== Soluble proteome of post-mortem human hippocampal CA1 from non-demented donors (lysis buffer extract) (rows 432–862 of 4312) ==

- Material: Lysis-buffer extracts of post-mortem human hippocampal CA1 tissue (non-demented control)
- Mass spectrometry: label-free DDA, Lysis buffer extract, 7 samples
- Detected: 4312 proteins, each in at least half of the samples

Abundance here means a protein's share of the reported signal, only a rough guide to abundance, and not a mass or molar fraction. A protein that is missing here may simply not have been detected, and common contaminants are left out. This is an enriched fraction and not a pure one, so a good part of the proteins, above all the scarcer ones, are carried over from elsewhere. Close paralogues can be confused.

GGCT (Gamma-glutamylcyclotransferase): 0.034%; SIRPA (Tyrosine-protein phosphatase non-receptor type substrate 1): 0.034%; CDC37 (Hsp90 co-chaperone Cdc37): 0.034%; PRDX3 (Thioredoxin-dependent peroxide reductase, mitochondrial): 0.033%; CCT2 (T-complex protein 1 subunit beta): 0.033%; PLIN4 (Perilipin-4): 0.033%; ARHGDIA (Rho GDP-dissociation inhibitor 1): 0.033%; IMPDH2 (Inosine-5'-monophosphate dehydrogenase 2): 0.033%; PSMB7 (Proteasome subunit beta type-7): 0.033%; MPST (3-mercaptopyruvate sulfurtransferase): 0.033%; DHX9 (ATP-dependent RNA helicase A): 0.033%; NPM1 (Nucleophosmin): 0.033%; OPCML (Opioid-binding protein/cell adhesion molecule): 0.033%; PRPH2 (Peripherin-2): 0.032%; HNRNPU (Heterogeneous nuclear ribonucleoprotein U): 0.032%; PPP1R2 (Protein phosphatase inhibitor 2): 0.032%; NUCKS1 (Nuclear ubiquitous casein and cyclin-dependent kinase substrate 1): 0.032%; DYNLL2 (Dynein light chain 2, cytoplasmic): 0.032%; NAXE (NAD(P)H-hydrate epimerase): 0.032%; PSME1 (Proteasome activator complex subunit 1): 0.032%; GMPR2 (GMP reductase 2): 0.032%; CCT6A (T-complex protein 1 subunit zeta): 0.032%; POR (NADPH--cytochrome P450 reductase): 0.032%; PSMA5 (Proteasome subunit alpha type-5): 0.032%; SGIP1 (SH3-containing GRB2-like protein 3-interacting protein 1): 0.032%; RAB10 (Ras-related protein Rab-10): 0.032%.
PRR36 (Proline-rich protein 36): 0.032%; PSMA2 (Proteasome subunit alpha type-2): 0.032%; TFG (Protein TFG): 0.032%; RDH10 (Retinol dehydrogenase 10): 0.032%; ADD3 (Gamma-adducin): 0.032%; GCLC (Glutamate--cysteine ligase catalytic subunit): 0.031%; RABEP1 (Rab GTPase-binding effector protein 1): 0.031%; JCHAIN (Immunoglobulin J chain): 0.031%; LY6H (Lymphocyte antigen 6H): 0.031%; HSPB1 (Heat shock protein beta-1): 0.031%; PACSIN3 (Protein kinase C and casein kinase substrate in neurons protein 3): 0.03%; ASS1 (Argininosuccinate synthase): 0.03%; CRYBB2 (Beta-crystallin B2): 0.03%; SEPTIN8 (Septin-8): 0.03%; HDDC3 (Guanosine-3',5'-bis(diphosphate) 3'-pyrophosphohydrolase MESH1): 0.03%; CAPZB (F-actin-capping protein subunit beta): 0.03%; CLU (Clusterin): 0.03%; DAG1 (Dystroglycan 1): 0.03%; SERBP1 (SERPINE1 mRNA-binding protein 1): 0.03%; CNGB1 (Cyclic nucleotide-gated channel beta-1): 0.03%; CSRP1 (Cysteine and glycine-rich protein 1): 0.03%; CYC1 (Cytochrome c1, heme protein, mitochondrial): 0.03%; GSTP1 (Glutathione S-transferase P): 0.03%; MTCH2 (Mitochondrial carrier homolog 2): 0.03%; PFN1 (Profilin-1): 0.029%; ALAD (Delta-aminolevulinic acid dehydratase): 0.029%.
ECHS1 (Enoyl-CoA hydratase, mitochondrial): 0.029%; ITGB1 (Integrin beta-1): 0.029%; PITHD1 (PITH domain-containing protein 1): 0.029%; EEF2 (Elongation factor 2): 0.029%; QNG1 (Queuosine 5'-phosphate N-glycosylase/hydrolase): 0.029%; RCVRN (Recoverin): 0.029%; APP (Amyloid-beta precursor protein): 0.029%; DCTN2 (Dynactin subunit 2): 0.029%; CAMSAP3 (Calmodulin-regulated spectrin-associated protein 3): 0.028%; CPLX1 (Complexin-1): 0.028%; TST (Thiosulfate sulfurtransferase): 0.028%; GSTM1 (Glutathione S-transferase Mu 1): 0.028%; PPA2 (Inorganic pyrophosphatase 2, mitochondrial): 0.028%; UQCRC1 (Cytochrome b-c1 complex subunit 1, mitochondrial): 0.028%; PGM1 (Phosphoglucomutase-1): 0.028%; PGAM2 (Phosphoglycerate mutase 2): 0.028%; ACAT1 (Acetyl-CoA acetyltransferase, mitochondrial): 0.028%; GAA (Lysosomal alpha-glucosidase): 0.028%; NUDT5 (ADP-sugar pyrophosphatase): 0.028%; TOM1L2 (TOM1-like protein 2): 0.028%; GANAB (Neutral alpha-glucosidase AB): 0.027%; ACBD7 (Acyl-CoA-binding domain-containing protein 7): 0.027%; CDV3 (Protein CDV3 homolog): 0.027%; AASS (Alpha-aminoadipic semialdehyde synthase, mitochondrial): 0.027%; DNAJB2 (DnaJ homolog subfamily B member 2): 0.027%; TTC1 (Tetratricopeptide repeat protein 1): 0.027%.
MYH9 (Myosin-9): 0.027%; CNP (2',3'-cyclic-nucleotide 3'-phosphodiesterase): 0.027%; TNC (Tenascin): 0.027%; MAT2A (S-adenosylmethionine synthase isoform type-2): 0.027%; CROCC (Rootletin): 0.027%; RTRAF (RNA transcription, translation and transport factor protein): 0.027%; AKAP1 (A-kinase anchor protein 1, mitochondrial): 0.027%; PFDN2 (Prefoldin subunit 2): 0.027%; VAPA (Vesicle-associated membrane protein-associated protein A): 0.027%; SPTBN2 (Spectrin beta chain, non-erythrocytic 2): 0.027%; HNRNPC (Heterogeneous nuclear ribonucleoproteins C1/C2): 0.027%; HOMER1 (Homer protein homolog 1): 0.027%; LTA4H (Leukotriene A-4 hydrolase): 0.027%; GPM6A (Neuronal membrane glycoprotein M6-a): 0.026%; WARS1 (Tryptophan--tRNA ligase, cytoplasmic): 0.026%; PPP1R1B (Protein phosphatase 1 regulatory subunit 1B): 0.026%; RAB7A (Ras-related protein Rab-7a): 0.026%; EEF1B2 (Elongation factor 1-beta): 0.026%; CHGA (Chromogranin-A): 0.026%; CTSB (Cathepsin B): 0.026%; PYGM (Glycogen phosphorylase, muscle form): 0.026%; IGLC2 (Immunoglobulin lambda constant 2): 0.026%; RAN (GTP-binding nuclear protein Ran): 0.026%; GPNMB (Transmembrane glycoprotein NMB): 0.026%; COX6B1 (Cytochrome c oxidase subunit 6B1): 0.026%; HSPA2 (Heat shock-related 70 kDa protein 2): 0.026%.
NENF (Neudesin): 0.026%; RAB3A (Ras-related protein Rab-3A): 0.026%; PSMB2 (Proteasome subunit beta type-2): 0.025%; IDH2 (Isocitrate dehydrogenase [NADP], mitochondrial): 0.025%; PRKAR1A (cAMP-dependent protein kinase type I-alpha regulatory subunit): 0.025%; PSMD2 (26S proteasome non-ATPase regulatory subunit 2): 0.025%; JPT1 (Jupiter microtubule associated homolog 1): 0.025%; ETFA (Electron transfer flavoprotein subunit alpha, mitochondrial): 0.025%; ATP6V1F (V-type proton ATPase subunit F): 0.025%; ATP6V0A1 (V-type proton ATPase 116 kDa subunit a 1): 0.025%; L1CAM (Neural cell adhesion molecule L1): 0.025%; HINT2 (Adenosine 5'-monophosphoramidase HINT2): 0.025%; ABCA4 (Retinal-specific phospholipid-transporting ATPase ABCA4): 0.024%; SEMA4D (Semaphorin-4D): 0.024%; ITGA2 (Integrin alpha-2): 0.024%; PRRC2C (Protein PRRC2C): 0.024%; DYNC1H1 (Cytoplasmic dynein 1 heavy chain 1): 0.024%; GNB1 (Guanine nucleotide-binding protein G(I)/G(S)/G(T) subunit beta-1): 0.024%; AK4 (Adenylate kinase 4, mitochondrial): 0.024%; DYNC1LI2 (Cytoplasmic dynein 1 light intermediate chain 2): 0.024%; HEPACAM (Hepatic and glial cell adhesion molecule): 0.024%; ABRACL (Costars family protein ABRACL): 0.024%; SEPTIN2 (Septin-2): 0.024%; CARMIL2 (Capping protein, Arp2/3 and myosin-I linker protein 2): 0.024%; VPS35 (Vacuolar protein sorting-associated protein 35): 0.024%; STRAP (Serine-threonine kinase receptor-associated protein): 0.024%.
DYNC1I1 (Cytoplasmic dynein 1 intermediate chain 1): 0.023%; CHMP4B (Charged multivesicular body protein 4b): 0.023%; PPP3CB (Serine/threonine-protein phosphatase 2B catalytic subunit beta isoform): 0.023%; WIPF3 (WAS/WASL-interacting protein family member 3): 0.023%; HPCA (Neuron-specific calcium-binding protein hippocalcin): 0.023%; RIMS1 (Regulating synaptic membrane exocytosis protein 1): 0.023%; TCOF1 (Treacle protein): 0.023%; TPD52 (Tumor protein D52): 0.023%; PALM2AKAP2 (PALM2-AKAP2 fusion protein): 0.023%; RAB11B (Ras-related protein Rab-11B): 0.023%; DPYSL5 (Dihydropyrimidinase-related protein 5): 0.023%; FGA (Fibrinogen alpha chain): 0.023%; SMAP (Small acidic protein): 0.023%; PPP1R14A (Protein phosphatase 1 regulatory subunit 14A): 0.023%; APPL2 (DCC-interacting protein 13-beta): 0.023%; NONO (Non-POU domain-containing octamer-binding protein): 0.023%; CSTB (Cystatin-B): 0.023%; TBC1D24 (TBC1 domain family member 24): 0.023%; NDRG2 (Protein NDRG2): 0.023%; SYN2 (Synapsin-2): 0.023%; HNRNPL (Heterogeneous nuclear ribonucleoprotein L): 0.023%; EWSR1 (RNA-binding protein EWS): 0.022%; NPTX1 (Neuronal pentraxin-1): 0.022%; TSC22D1 (TSC22 domain family protein 1): 0.022%; ATP6V1C1 (V-type proton ATPase subunit C 1): 0.022%; PURA (Transcriptional activator protein Pur-alpha): 0.022%.
RAB14 (Ras-related protein Rab-14): 0.022%; AOC3 (Amine oxidase [copper-containing] 3): 0.022%; PDAP1 (28 kDa heat- and acid-stable phosphoprotein): 0.022%; DCLK1 (Serine/threonine-protein kinase DCLK1): 0.022%; CADM4 (Cell adhesion molecule 4): 0.022%; DKK3 (Dickkopf-related protein 3): 0.022%; CA1 (Carbonic anhydrase 1): 0.022%; CAVIN4 (Caveolae-associated protein 4): 0.022%; GLRX3 (Glutaredoxin-3): 0.022%; C11orf54 (Ester hydrolase C11orf54): 0.022%; NEBL (Nebulette): 0.022%; C1QBP (Complement component 1 Q subcomponent-binding protein, mitochondrial): 0.022%; PRPF19 (Pre-mRNA-processing factor 19): 0.022%; API5 (Apoptosis inhibitor 5): 0.022%; RNH1 (Ribonuclease inhibitor): 0.022%; BTN3A3 (Butyrophilin subfamily 3 member A3): 0.022%; WFS1 (Wolframin): 0.022%; LZIC (Protein LZIC): 0.022%; SYNPO (Synaptopodin): 0.022%; SRI (Sorcin): 0.021%; SLC25A20 (Mitochondrial carnitine/acylcarnitine carrier protein): 0.021%; CALD1 (Caldesmon): 0.021%; PGM2 (Phosphopentomutase): 0.021%; DLGAP4 (Disks large-associated protein 4): 0.021%; PFDN4 (Prefoldin subunit 4): 0.021%; ARPC2 (Actin-related protein 2/3 complex subunit 2): 0.021%.
VDAC1 (Non-selective voltage-gated ion channel VDAC1): 0.021%; DDB1 (DNA damage-binding protein 1): 0.021%; CDC42 (Cell division control protein 42 homolog): 0.021%; RALA (Ras-related protein Ral-A): 0.021%; MAGI1 (Membrane-associated guanylate kinase, WW and PDZ domain-containing protein 1): 0.021%; CADM1 (Cell adhesion molecule 1): 0.021%; RGN (Regucalcin): 0.021%; CTNNA1 (Catenin alpha-1): 0.021%; PDXP (Chronophin): 0.021%; UBA1 (Ubiquitin-like modifier-activating enzyme 1): 0.021%; RBP3 (Retinol-binding protein 3): 0.02%; ITIH5 (Inter-alpha-trypsin inhibitor heavy chain H5): 0.02%; DDT (D-dopachrome decarboxylase): 0.02%; TLN2 (Talin-2): 0.02%; MTAP (S-methyl-5'-thioadenosine phosphorylase): 0.02%; AIMP1 (Aminoacyl tRNA synthase complex-interacting multifunctional protein 1): 0.02%; CLIC6 (Chloride intracellular channel protein 6): 0.02%; TNKS1BP1 (182 kDa tankyrase-1-binding protein): 0.02%; CCT8 (T-complex protein 1 subunit theta): 0.02%; RHO (Rhodopsin): 0.02%; NDUFA10 (NADH dehydrogenase [ubiquinone] 1 alpha subcomplex subunit 10, mitochondrial): 0.02%; APOA1 (Apolipoprotein A-I): 0.02%; RBP1 (Retinol-binding protein 1): 0.02%; LACTB2 (Endoribonuclease LACTB2): 0.02%; SCARB2 (Lysosome membrane protein 2): 0.02%; LMAN2L (VIP36-like protein): 0.02%.
SMTN (Smoothelin): 0.02%; HAPLN1 (Hyaluronan and proteoglycan link protein 1): 0.02%; H4C1 (Histone H4): 0.02%; PSMB3 (Proteasome subunit beta type-3): 0.02%; SSB (Lupus La protein): 0.02%; GMDS (GDP-mannose 4,6 dehydratase): 0.019%; TSN (Translin): 0.019%; KIF5B (Kinesin-1 heavy chain): 0.019%; ACIN1 (Apoptotic chromatin condensation inducer in the nucleus): 0.019%; AKR1B1 (Aldo-keto reductase family 1 member B1): 0.019%; PDIA3 (Protein disulfide-isomerase A3): 0.019%; MT1X (Metallothionein-1X): 0.019%; TECR (Very-long-chain enoyl-CoA reductase): 0.019%; ARPC1A (Actin-related protein 2/3 complex subunit 1A): 0.019%; ANP32A (Acidic leucine-rich nuclear phosphoprotein 32 family member A): 0.018%; PFKP (ATP-dependent 6-phosphofructokinase, platelet type): 0.018%; SERPINA3 (Alpha-1-antichymotrypsin): 0.018%; CALU (Calumenin): 0.018%; PLIN3 (Perilipin-3): 0.018%; MAOB (Amine oxidase [flavin-containing] B): 0.018%; TPP2 (Tripeptidyl-peptidase 2): 0.018%; WNK2 (Serine/threonine-protein kinase WNK2): 0.018%; ACOX1 (Peroxisomal acyl-coenzyme A oxidase 1): 0.018%; FUBP1 (Far upstream element-binding protein 1): 0.018%; GNPDA2 (Glucosamine-6-phosphate deaminase 2): 0.018%; ETFB (Electron transfer flavoprotein subunit beta): 0.018%.
GABARAPL2 (Gamma-aminobutyric acid receptor-associated protein-like 2): 0.018%; MAP7D2 (MAP7 domain-containing protein 2): 0.018%; MT2A (Metallothionein-2): 0.018%; MAPRE2 (Microtubule-associated protein RP/EB family member 2): 0.018%; GPX4 (Phospholipid hydroperoxide glutathione peroxidase GPX4): 0.018%; S100A11 (Protein S100-A11): 0.018%; PLS1 (Plastin-1): 0.018%; EPN1 (Epsin-1): 0.018%; CRYZ (Quinone oxidoreductase): 0.018%; PFDN1 (Prefoldin subunit 1): 0.018%; HOPX (Homeodomain-only protein): 0.018%; PADI2 (Protein-arginine deiminase type-2): 0.018%; EDF1 (Endothelial differentiation-related factor 1): 0.018%; SIAE (Sialate O-acetylesterase): 0.018%; CCT3 (T-complex protein 1 subunit gamma): 0.018%; ACTN1 (Alpha-actinin-1): 0.018%; HNRNPDL (Heterogeneous nuclear ribonucleoprotein D-like): 0.018%; MAPRE1 (Microtubule-associated protein RP/EB family member 1): 0.018%; TUBA4A (Tubulin alpha-4A chain): 0.018%; ADH5 (Alcohol dehydrogenase class-3): 0.018%; CDC42EP4 (Cdc42 effector protein 4): 0.018%; PFDN5 (Prefoldin subunit 5): 0.018%; COMT (Catechol O-methyltransferase): 0.018%; FKBP3 (Peptidyl-prolyl cis-trans isomerase FKBP3): 0.018%; GRHPR (Glyoxylate reductase/hydroxypyruvate reductase): 0.018%; PDC (Phosducin): 0.018%.
GARS1 (Glycine--tRNA ligase): 0.018%; CACNA2D1 (Voltage-dependent calcium channel subunit alpha-2/delta-1): 0.018%; ATP2B2 (Plasma membrane calcium-transporting ATPase 2): 0.018%; PRKDC (DNA-dependent protein kinase catalytic subunit): 0.018%; TCEAL6 (Transcription elongation factor A protein-like 6): 0.018%; CCDC51 (Mitochondrial potassium channel): 0.018%; NCAM2 (Neural cell adhesion molecule 2): 0.018%; DTNA (Dystrobrevin alpha): 0.018%; PTPRM (Receptor-type tyrosine-protein phosphatase mu): 0.018%; SUMO2 (Small ubiquitin-related modifier 2): 0.017%; NFU1 (NFU1 iron-sulfur cluster scaffold homolog, mitochondrial): 0.017%; PAICS (Bifunctional phosphoribosylaminoimidazole carboxylase/phosphoribosylaminoimidazole succinocarboxamide synthetase): 0.017%; PCP4 (Calmodulin regulator protein PCP4): 0.017%; ATP5PB (ATP synthase peripheral stalk subunit b, mitochondrial): 0.017%; IGHG1 (Immunoglobulin heavy constant gamma 1): 0.017%; GNG2 (Guanine nucleotide-binding protein G(I)/G(S)/G(O) subunit gamma-2): 0.017%; OGDH (2-oxoglutarate dehydrogenase complex component E1): 0.017%; MT1F (Metallothionein-1F): 0.017%; ACAT2 (Acetyl-CoA acetyltransferase, cytosolic): 0.017%; PMP2 (Myelin P2 protein): 0.017%; SERPINC1 (Antithrombin-III): 0.017%; SLC2A1 (Solute carrier family 2, facilitated glucose transporter member 1): 0.017%; CASKIN1 (Caskin-1): 0.017%; SH3GL2 (Endophilin-A1): 0.017%; FBP1 (Fructose-1,6-bisphosphatase 1): 0.017%; PNP (Purine nucleoside phosphorylase): 0.017%.
COX5A (Cytochrome c oxidase subunit 5A, mitochondrial): 0.017%; PLGRKT (Plasminogen receptor (KT)): 0.017%; GLOD4 (Glyoxalase domain-containing protein 4): 0.017%; WASF1 (Actin-binding protein WASF1): 0.017%; FASN (Fatty acid synthase): 0.017%; YKT6 (Synaptobrevin homolog YKT6): 0.017%; MVP (Major vault protein): 0.017%; RPS5 (Small ribosomal subunit protein uS7): 0.017%; EFHD2 (EF-hand domain-containing protein D2): 0.017%; ELAVL1 (ELAV-like protein 1): 0.017%; MYDGF (Myeloid-derived growth factor): 0.017%; STMN3 (Stathmin-3): 0.017%; CD44 (CD44 antigen): 0.017%; HNRNPA0 (Heterogeneous nuclear ribonucleoprotein A0): 0.017%; CHMP5 (Charged multivesicular body protein 5): 0.017%; SF3B3 (Splicing factor 3B subunit 3): 0.017%; GSKIP (GSK3B-interacting protein): 0.017%; C1QC (Complement C1q subcomponent subunit C): 0.017%; ACYP1 (Acylphosphatase-1): 0.016%; EIF4H (Eukaryotic translation initiation factor 4H): 0.016%; CCAR2 (Cell cycle and apoptosis regulator protein 2): 0.016%; MAOA (Amine oxidase [flavin-containing] A): 0.016%; CD59 (CD59 glycoprotein): 0.016%; HNRNPA2B1 (Heterogeneous nuclear ribonucleoproteins A2/B1): 0.016%; GMPR (GMP reductase 1): 0.016%; FKBP4 (Peptidyl-prolyl cis-trans isomerase FKBP4): 0.016%.
ALDH1L1 (Cytosolic 10-formyltetrahydrofolate dehydrogenase): 0.016%; DNM1 (Dynamin-1): 0.016%; PABPN1 (Polyadenylate-binding protein 2): 0.016%; GORASP2 (Golgi reassembly-stacking protein 2): 0.016%; MAPK1 (Mitogen-activated protein kinase 1): 0.016%; KGD4 (Alpha-ketoglutarate dehydrogenase component 4): 0.016%; IGSF8 (Immunoglobulin superfamily member 8): 0.016%; ZC3H18 (Zinc finger CCCH domain-containing protein 18): 0.016%; CLEC3B (Tetranectin): 0.016%; NECTIN1 (Nectin-1): 0.016%; IDH3A (Isocitrate dehydrogenase [NAD] subunit alpha, mitochondrial): 0.016%; YAP1 (Transcriptional coactivator YAP1): 0.016%; EIF5A (Eukaryotic translation initiation factor 5A-1): 0.016%; HNRNPA1 (Heterogeneous nuclear ribonucleoprotein A1): 0.016%; FGG (Fibrinogen gamma chain): 0.016%; LRP1 (Prolow-density lipoprotein receptor-related protein 1): 0.016%; NEO1 (Neogenin): 0.016%; GABRA1 (Gamma-aminobutyric acid receptor subunit alpha-1): 0.016%; RPN1 (Dolichyl-diphosphooligosaccharide--protein glycosyltransferase subunit 1): 0.016%; TMA7 (Translation machinery-associated protein 7): 0.016%; ERP29 (Endoplasmic reticulum resident protein 29): 0.016%; ASPH (Aspartyl/asparaginyl beta-hydroxylase): 0.016%; CD99L2 (CD99 antigen-like protein 2): 0.016%; ATP1A1 (Sodium/potassium-transporting ATPase subunit alpha-1): 0.016%; NUCB2 (Nucleobindin-2): 0.016%; FAM3C (Protein FAM3C): 0.016%.
PSMD7 (26S proteasome non-ATPase regulatory subunit 7): 0.016%; ASAH1 (Acid ceramidase): 0.016%; ATP5PD (ATP synthase peripheral stalk subunit d, mitochondrial): 0.016%; ATP2B1 (Plasma membrane calcium-transporting ATPase 1): 0.016%; BRI3BP (BRI3-binding protein): 0.016%; NIF3L1 (NIF3-like protein 1): 0.016%; PPAT (Amidophosphoribosyltransferase): 0.016%; UFM1 (Ubiquitin-fold modifier 1): 0.015%; GNG10 (Guanine nucleotide-binding protein G(I)/G(S)/G(O) subunit gamma-10): 0.015%; SPECC1 (Cytospin-B): 0.015%; MAN2B1 (Lysosomal alpha-mannosidase): 0.015%; ACAD9 (Complex I assembly factor ACAD9, mitochondrial): 0.015%; ALDH6A1 (Methylmalonate-semialdehyde/malonate-semialdehyde dehydrogenase [acylating], mitochondrial): 0.015%; CADM2 (Cell adhesion molecule 2): 0.015%; FAHD1 (Oxaloacetate tautomerase FAHD1, mitochondrial): 0.015%; CEP170 (Centrosomal protein of 170 kDa): 0.015%; ACADVL (Very long-chain specific acyl-CoA dehydrogenase, mitochondrial): 0.015%; DHX15 (ATP-dependent RNA helicase DHX15): 0.015%; PIGK (GPI-anchor transamidase): 0.015%; CTNNA2 (Catenin alpha-2): 0.015%; MIA3 (Transport and Golgi organization protein 1 homolog): 0.015%; ARHGEF2 (Rho guanine nucleotide exchange factor 2): 0.015%; PAFAH1B1 (Platelet-activating factor acetylhydrolase IB subunit beta): 0.015%; CAP2 (Adenylyl cyclase-associated protein 2): 0.015%; CNN3 (Calponin-3): 0.015%; PFN2 (Profilin-2): 0.015%.
ALDH4A1 (Delta-1-pyrroline-5-carboxylate dehydrogenase, mitochondrial): 0.015%; PGP (Glycerol-3-phosphate phosphatase): 0.015%; ERLEC1 (Endoplasmic reticulum lectin 1): 0.015%; TAGLN2 (Transgelin-2): 0.015%; PNPO (Pyridoxine-5'-phosphate oxidase): 0.015%; HCLS1 (Hematopoietic lineage cell-specific protein): 0.015%; ATP5F1D (ATP synthase F(1) complex subunit delta, mitochondrial): 0.015%; MAPRE3 (Microtubule-associated protein RP/EB family member 3): 0.015%; GLS (Glutaminase kidney isoform, mitochondrial): 0.015%; WNK1 (Serine/threonine-protein kinase WNK1): 0.014%; VCL (Vinculin): 0.014%; NTM (Neurotrimin): 0.014%; TJP1 (Tight junction protein 1): 0.014%; ATP6V1D (V-type proton ATPase subunit D): 0.014%; HDHD2 (Haloacid dehalogenase-like hydrolase domain-containing protein 2): 0.014%; AKR1A1 (Aldo-keto reductase family 1 member A1): 0.014%; NUDC (Nuclear migration protein nudC): 0.014%; EIF3G (Eukaryotic translation initiation factor 3 subunit G): 0.014%; TPD52L1 (Tumor protein D53): 0.014%; SARNP (SAP domain-containing ribonucleoprotein): 0.014%; BCL2L13 (Bcl-2-like protein 13): 0.014%; SYN3 (Synapsin-3): 0.014%; RANBP3 (Ran-binding protein 3): 0.014%; ARR3 (Arrestin-C): 0.014%; ENAH (Protein enabled homolog): 0.014%; SH3GL1 (Endophilin-A2): 0.014%.
PCMT1 (Protein-L-isoaspartate(D-aspartate) O-methyltransferase): 0.014%; PHYKPL (5-phosphohydroxy-L-lysine phospho-lyase): 0.014%; HSP90AB1 (Heat shock protein HSP 90-beta): 0.014%; PSPC1 (Paraspeckle component 1): 0.014%; AHCYL2 (Adenosylhomocysteinase 3): 0.014%; VDAC2 (Non-selective voltage-gated ion channel VDAC2): 0.014%; PGM2L1 (Glucose 1,6-bisphosphate synthase): 0.014%; DFFA (DNA fragmentation factor subunit alpha): 0.014%; RAD23A (UV excision repair protein RAD23 homolog A): 0.014%; AIF1L (Allograft inflammatory factor 1-like): 0.014%; RUFY3 (Protein RUFY3): 0.014%; NARS1 (Asparagine--tRNA ligase, cytoplasmic): 0.014%; KNG1 (Kininogen-1): 0.014%; GPHN (Gephyrin): 0.014%; CDC5L (Cell division cycle 5-like protein): 0.014%; SV2B (Synaptic vesicle glycoprotein 2B): 0.014%; SRP54 (Signal recognition particle subunit SRP54): 0.014%; GSR (Glutathione reductase, mitochondrial): 0.014%; ACY1 (Aminoacylase-1): 0.014%; S100A9 (Protein S100-A9): 0.014%; TPD52L2 (Tumor protein D54): 0.014%; ANK3 (Ankyrin-3): 0.014%; CCT7 (T-complex protein 1 subunit eta): 0.014%; PDLIM5 (PDZ and LIM domain protein 5): 0.014%; UBR4 (E3 ubiquitin-protein ligase UBR4): 0.014%; FAHD2A (Oxaloacetate tautomerase FAHD2A, mitochondrial): 0.014%.
CFL2 (Cofilin-2): 0.014%; HAGH (Hydroxyacylglutathione hydrolase, mitochondrial): 0.014%; FHIT (Bis(5'-adenosyl)-triphosphatase): 0.014%; SPP1 (Osteopontin): 0.014%; HSD17B10 (3-hydroxyacyl-CoA dehydrogenase type-2): 0.014%; LUM (Lumican): 0.013%; RAE1 (mRNA export factor RAE1): 0.013%; HABP2 (Factor VII-activating protease): 0.013%; VLDLR (Very low-density lipoprotein receptor): 0.013%; SMS (Spermine synthase): 0.013%; KCNJ13 (Inward rectifier potassium channel 13): 0.013%; AKAP5 (A-kinase anchor protein 5): 0.013%; EIF4G1 (Eukaryotic translation initiation factor 4 gamma 1): 0.013%; MAP2K1 (Dual specificity mitogen-activated protein kinase kinase 1): 0.013%; CRYL1 (Lambda-crystallin homolog): 0.013%.